Title: Rattus norvegicus Wasf1 (Actin-binding protein WASF1)

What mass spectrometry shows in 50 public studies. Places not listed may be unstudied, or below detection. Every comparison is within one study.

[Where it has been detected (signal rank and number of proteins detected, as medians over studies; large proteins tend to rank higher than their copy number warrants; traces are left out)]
  visual cortex  #390 of 1900 (1 study)
  hippocampus  #630 of 4200 (10 studies, middle half 460 to 780)
  neocortex  #560 of 3300 (1 study)
  cerebellum molecular layer  #700 of 5100 (1 study)
  medial prefrontal cortex  #660 of 4500 (1 study)
  lateral septum  #700 of 3800 (1 study)
  frontal cortex  #920 of 5800 (2 studies, 810 to 1000)
  cortical neurons  #740 of 3300 (2 studies, 460 to 1000)
  nucleus accumbens  #1000 of 5900 (2 studies, 900 to 1200)
  medial amygdala  #940 of 4500 (1 study)
  brain  #860 of 3200 (9 studies, middle half 450 to 1200)
  cerebellar white matter  #1200 of 4900 (1 study)
  cerebral cortex  #1200 of 3900 (1 study)
  oligodendrocyte precursor cells  #1500 of 3400 (1 study)
  INS-1E cells  #2100 of 6300 (2 studies, 1600 to 2600)
  ovary  #1400 of 2400 (1 study)
  spinal cord  #2300 of 5500 (4 studies, 1600 to 3400)
  heart primordium  #3100 of 7200 (1 study)
  INS-1 cells  #2700 of 5000 (1 study)
  primitive heart tube  #4600 of 7100 (1 study)
  neurointermediate lobe of pituitary  #4800 of 7300 (2 studies, 4300 to 5300)

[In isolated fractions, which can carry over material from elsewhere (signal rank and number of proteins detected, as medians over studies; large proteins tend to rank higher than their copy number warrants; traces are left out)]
  forebrain, nucleus  #180 of 850 (1 study)
  hippocampus, synaptosomes  #300 of 2100 (1 study)
  hippocampus, synaptoneurosomes  #460 of 3800 (1 study)
  striatum, membranes  #420 of 2400 (1 study)
  prefrontal cortex, synaptosomes  #470 of 1800 (1 study)
  cultured neurons, membranes  #610 of 2300 (1 study)
  frontal cortex, synaptosomes  #1000 of 6700 (1 study)
  brain, synaptic vesicles  #720 of 3200 (1 study)
  INS-1E cells, cytoplasm  #1200 of 6800 (1 study)

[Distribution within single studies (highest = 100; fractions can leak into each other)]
  brain 100, testis 4
  fractions of INS-1E cells: cytoplasm 100, whole 30, membranes 23, nucleus 8

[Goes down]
  bronchopulmonary dysplasia model with vehicle vs sham, in lungs of neonatal rats: quantified only in Sham (n=6)

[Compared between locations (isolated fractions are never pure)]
  synaptic vesicle fraction vs synaptosome fraction, in Rattus norvegicus brain: 1.7-fold lower (n=3)
  brain vs liver, in Rattus norvegicus: quantified only in brain (n=3)
  cytoplasm vs total lysate, in Rattus norvegicus INS-1E cells: 2.3-fold higher (n=3)
  membrane fraction vs total lysate, in Rattus norvegicus INS-1E cells: 1.6-fold lower (n=3)
  nucleus vs total lysate, in Rattus norvegicus INS-1E cells: 4-fold lower (n=3)
  liver vs brain, in Rattus norvegicus: 74-fold lower (n=8, technical repeats)